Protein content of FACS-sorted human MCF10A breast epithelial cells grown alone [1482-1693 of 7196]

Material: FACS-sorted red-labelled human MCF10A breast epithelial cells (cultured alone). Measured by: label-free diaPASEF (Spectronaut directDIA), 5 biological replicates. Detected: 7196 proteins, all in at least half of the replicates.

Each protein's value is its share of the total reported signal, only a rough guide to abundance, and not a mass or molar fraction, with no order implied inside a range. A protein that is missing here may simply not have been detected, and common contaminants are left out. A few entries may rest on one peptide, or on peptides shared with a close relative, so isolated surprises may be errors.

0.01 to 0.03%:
  Aladin (AAAS)
  Acyl-coenzyme A thioesterase 1 (ACOT1)
  Medium-chain acyl-CoA ligase ACSF2, mitochondrial (ACSF2)
  Acetyl-coenzyme A synthetase, cytoplasmic (ACSS2)
  Proteasomal ubiquitin receptor ADRM1 (ADRM1)
  Arf-GAP domain and FG repeat-containing protein 1 (AGFG1)
  AP-1 complex subunit mu-1 (AP1M1)
  AP-2 complex subunit alpha-2 (AP2A2)
  Rho GDP-dissociation inhibitor 2 (ARHGDIB)
  Large proline-rich protein BAG6 (BAG6)
  BRI3-binding protein (BRI3BP)
  Mitochondrial potassium channel (CCDC51)
  Leukocyte surface antigen CD47 (CD47)
  CD9 antigen (CD9)
  CUB domain-containing protein 1 (CDCP1)
  Cyclin-dependent kinase 11B (CDK11B)
  CUGBP Elav-like family member 1 (CELF1)
  Ceramide synthase 2 (CERS2)
  Cilia- and flagella-associated protein 20 (CFAP20)
  Clathrin interactor 1 (CLINT1)
  Methylosome subunit pICln (CLNS1A)
  Mitochondrial disaggregase (CLPB)
  Bifunctional coenzyme A synthase (COASY)
  COP9 signalosome complex subunit 6 (COPS6)
  Coronin-7 (CORO7)
  Cleavage and polyadenylation specificity factor subunit 7 (CPSF7)
  Quinone oxidoreductase (CRYZ)
  Cleavage stimulation factor subunit 2 (CSTF2)
  Cleavage stimulation factor subunit 3 (CSTF3)
  m7GpppX diphosphatase (DCPS)
  Probable ATP-dependent RNA helicase DDX23 (DDX23)
  Probable ATP-dependent RNA helicase DDX27 (DDX27)
  ATP-dependent RNA helicase DDX54 (DDX54)
  Probable ATP-dependent RNA helicase DDX6 (DDX6)
  Diacylglycerol kinase alpha (DGKA)
  ATP-dependent RNA helicase DHX30 (DHX30)
  Probable ATP-dependent RNA helicase DHX37 (DHX37)
  Aspartyl aminopeptidase (DNPEP)
  Developmentally-regulated GTP-binding protein 2 (DRG2)
  Endothelial differentiation-related factor 1 (EDF1)
  Elongator complex protein 1 (ELP1)
  Endoplasmic reticulum metallopeptidase 1 (ERMP1)
  RNA-binding protein EWS (EWSR1)
  Protein FAM98B (FAM98B)
  NADPH:adrenodoxin oxidoreductase, mitochondrial (FDXR)
  Peptidyl-prolyl cis-trans isomerase FKBP8 (FKBP8)
  Peptidyl-prolyl cis-trans isomerase FKBP9 (FKBP9)
  Forkhead box protein K1 (FOXK1)
  Lysosomal acid glucosylceramidase (GBA1)
  Gamma-glutamylcyclotransferase (GGCT)
  Glutamine synthetase (GLUL)
  Mannose-1-phosphate guanylyltransferase catalytic subunit beta (GMPPB)
  Dihydroxyacetone phosphate acyltransferase (GNPAT)
  Golgin subfamily B member 1 (GOLGB1)
  Glycogenin-1 (GYG1)
  Histone H1.10 (H1-10)
  Histidine--tRNA ligase, mitochondrial (HARS2)
  Heme-binding protein 2 (HEBP2)
  3-hydroxyisobutyryl-CoA hydrolase, mitochondrial (HIBCH)
  Protein HTATIP2 (HTATIP2)
  Inhibitor of nuclear factor kappa-B kinase-interacting protein (IKBIP)
  Galectin-7 (LGALS7)
  U6 snRNA-associated Sm-like protein LSm4 (LSM4)
  Lanosterol synthase (LSS)
  Cell growth-regulating nucleolar protein (LYAR)
  Core histone macro-H2A.2 (MACROH2A2)
  Dual specificity mitogen-activated protein kinase kinase 3 (MAP2K3)
  Glutathione S-transferase 3, mitochondrial (MGST3)
  Mitotic interactor and substrate of PLK1 (MISP)
  3-mercaptopyruvate sulfurtransferase (MPST)
  rRNA methyltransferase 3, mitochondrial (MRM3)
  Large ribosomal subunit protein uL1m (MRPL1)
  Large ribosomal subunit protein bL12m (MRPL12)
  Large ribosomal subunit protein mL54 (MRPL54)
  Small ribosomal subunit protein uS10m (MRPS10)
  Small ribosomal subunit protein uS7m (MRPS7)
  DNA mismatch repair protein Msh2 (MSH2)
  Bifunctional methylenetetrahydrofolate dehydrogenase/cyclohydrolase, mitochondrial (MTHFD2)
  Unconventional myosin-If (MYO1F)
  NEDD8-activating enzyme E1 regulatory subunit (NAE1)
  Neural cell adhesion molecule 2 (NCAM2)
  NADH dehydrogenase [ubiquinone] 1 alpha subcomplex subunit 12 (NDUFA12)
  NADH dehydrogenase [ubiquinone] 1 alpha subcomplex subunit 13 (NDUFA13)
  NADH dehydrogenase [ubiquinone] 1 alpha subcomplex assembly factor 3 (NDUFAF3)
  NADH dehydrogenase [ubiquinone] 1 beta subcomplex subunit 5, mitochondrial (NDUFB5)
  NADH dehydrogenase [ubiquinone] 1 subunit C2 (NDUFC2)
  NADH dehydrogenase [ubiquinone] iron-sulfur protein 6, mitochondrial (NDUFS6)
  Nucleoside diphosphate kinase 3 (NME3)
  RNA-binding protein NOB1 (NOB1)
  Nucleolar protein 11 (NOL11)
  Glucocorticoid receptor (NR3C1)
  Vesicle-fusing ATPase (NSF)
  Nuclear pore complex protein Nup133 (NUP133)
  Nuclear pore complex protein Nup155 (NUP155)
  Serine/threonine-protein kinase OSR1 (OXSR1)
  Polyadenylate-binding protein-interacting protein 1 (PAIP1)
  Alpha-parvin (PARVA)
  Phospholipase A-2-activating protein (PLAA)
  Pleiotropic regulator 1 (PLRG1)
  DNA-directed RNA polymerase I subunit RPA49 (POLR1E)
  Protein phosphatase 1G (PPM1G)
  U4/U6 small nuclear ribonucleoprotein Prp3 (PRPF3)
  26S proteasome regulatory subunit 6A (PSMC3)
  N-acetyltaurine hydrolase (PTER)
  Inactive tyrosine-protein kinase 7 (PTK7)
  Transcriptional activator protein Pur-alpha (PURA)
  Pseudouridylate synthase 1 homolog (PUS1)
  Pyrroline-5-carboxylate reductase 2 (PYCR2)
  Ras-related protein Rab-3D (RAB3D)
  UV excision repair protein RAD23 homolog A (RAD23A)
  RNA-binding protein 26 (RBM26)
  RNA-binding protein 27 (RBM27)
  All-trans-retinol 13,14-reductase (RETSAT)
  GTP-binding protein Rheb (RHEB)
  Rho-related GTP-binding protein RhoG (RHOG)
  2-iminobutanoate/2-iminopropanoate deaminase (RIDA)
  Ribosomal protein S6 kinase beta-2 (RPS6KB2)
  Protein S100-A11 (S100A11)
  Protein S100-A4 (S100A4)
  Scavenger receptor class B member 1 (SCARB1)
  Saccharopine dehydrogenase-like oxidoreductase (SCCPDH)
  Stearoyl-CoA desaturase (SCD)
  SEC14-like protein 2 (SEC14L2)
  Serpin B8 (SERPINB8)
  Splicing factor 1 (SF1)
  Sideroflexin-3 (SFXN3)
  Sphingosine-1-phosphate lyase 1 (SGPL1)
  Mitochondrial glutamate carrier 2 (SLC25A18)
  Structural maintenance of chromosomes protein 4 (SMC4)
  Sorting nexin-2 (SNX2)
  Sorting nexin-5 (SNX5)
  Signal recognition particle receptor subunit alpha (SRPRA)
  Serine/arginine-rich splicing factor 11 (SRSF11)
  Stimulator of interferon genes protein (STING1)
  Synaptophysin-like protein 1 (SYPL1)
  FAST kinase domain-containing protein 4 (TBRG4)
  THO complex subunit 1 (THOC1)
  Transmembrane 9 superfamily member 3 (TM9SF3)
  Tropomodulin-3 (TMOD3)
  Tensin-4 (TNS4)
  Quinone oxidoreductase PIG3 (TP53I3)
  Pre-rRNA-processing protein TSR1 homolog (TSR1)
  Tubulin alpha-1C chain (TUBA1C)
  Twinfilin-2 (TWF2)
  Ubiquilin-1 (UBQLN1)
  E3 ubiquitin-protein ligase UBR4 (UBR4)
  Nucleolar transcription factor 1 (UBTF)
  Protein unc-45 homolog A (UNC45A)
  Vesicle-associated membrane protein 2 (VAMP2)
  Vasodilator-stimulated phosphoprotein (VASP)
  Vitamin K epoxide reductase complex subunit 1-like protein 1 (VKORC1L1)
  Vacuolar protein sorting-associated protein 26A (VPS26A)
  WW domain-binding protein 11 (WBP11)
  Xaa-Pro aminopeptidase 1 (XPNPEP1)
  Xaa-Pro aminopeptidase 3 (XPNPEP3)
  Synaptobrevin homolog YKT6 (YKT6)
  YLP motif-containing protein 1 (YLPM1)
  Zinc finger Ran-binding domain-containing protein 2 (ZRANB2)

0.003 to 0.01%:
  Low molecular weight phosphotyrosine protein phosphatase (ACP1)
  A-kinase anchor protein 8-like (AKAP8L)
  Methylmalonate-semialdehyde/malonate-semialdehyde dehydrogenase [acylating], mitochondrial (ALDH6A1)
  AP-3 complex subunit sigma-1 (AP3S1)
  MICOS complex subunit MIC26 (APOO)
  Rho guanine nucleotide exchange factor 16 (ARHGEF16)
  Cyclic AMP-dependent transcription factor ATF-1 (ATF1)
  2-oxoisovalerate dehydrogenase subunit alpha, mitochondrial (BCKDHA)
  Bystin (BYSL)
  Uncharacterized protein C11orf98 (C11orf98)
  VWFA and cache domain-containing protein 1 (CACHD1)
  Clathrin light chain A (CLTA)
  COP9 signalosome complex subunit 3 (COPS3)
  COP9 signalosome complex subunit 4 (COPS4)
  C-terminal-binding protein 2 (CTBP2)
  Cullin-3 (CUL3)
  Cullin-5 (CUL5)
  ATP-dependent RNA helicase DDX50 (DDX50)
  DnaJ homolog subfamily C member 9 (DNAJC9)
  Eukaryotic translation initiation factor 3 subunit M (EIF3M)
  Ergosterol biosynthetic protein 28 homolog (ERG28)
  Epithelial splicing regulatory protein 1 (ESRP1)
  Exosome complex component 10 (EXOSC10)
  Exosome complex component MTR3 (EXOSC6)
  Transcriptional repressor p66-beta (GATAD2B)
  Glutamine--fructose-6-phosphate aminotransferase [isomerizing] 1 (GFPT1)
  Hepatocyte growth factor-regulated tyrosine kinase substrate (HGS)
  Heme oxygenase 2 (HMOX2)
  DNA-binding protein inhibitor ID-1 (ID1)
  IST1 homolog (IST1)
  Kinesin light chain 4 (KLC4)
  KRR1 small subunit processome component homolog (KRR1)
  Myristoylated alanine-rich C-kinase substrate (MARCKS)
  Large ribosomal subunit protein uL2m (MRPL2)
  Large ribosomal subunit protein uL3m (MRPL3)
  Nck-associated protein 1 (NCKAP1)
  Nucleolar protein 16 (NOP16)
  Nucleobindin-1 (NUCB1)
  Prolyl 4-hydroxylase subunit alpha-2 (P4HA2)
  Pyridoxal phosphate homeostasis protein (PLPBP)
  Ras-related protein Rab-1B (RAB1B)
  Protein S100-A2 (S100A2)
  Adenosine 3'-phospho 5'-phosphosulfate transporter 1 (SLC35B2)
  SNW domain-containing protein 1 (SNW1)
  Spartin (SPART)
  Signal peptidase complex subunit 3 (SPCS3)
  Sepiapterin reductase (SPR)
  Splicing regulatory glutamine/lysine-rich protein 1 (SREK1)
  Signal transducer and activator of transcription 3 (STAT3)
  Double-stranded RNA-binding protein Staufen homolog 1 (STAU1)
  Supervillin (SVIL)
  Transforming acidic coiled-coil-containing protein 2 (TACC2)
  Vesicle-associated membrane protein-associated protein A (VAPA)
  Zinc finger CCCH-type antiviral protein 1 (ZC3HAV1)